**MYBPC1 (Uncharacterized protein), Cavia porcellus**

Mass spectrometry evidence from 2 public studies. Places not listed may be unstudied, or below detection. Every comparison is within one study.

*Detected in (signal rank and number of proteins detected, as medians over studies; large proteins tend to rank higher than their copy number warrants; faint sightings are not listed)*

- sclera; #95 of 6100 (1 study)
- cochlea; #620 of 1300 (1 study)
- choroid; #1500 of 6700 (1 study)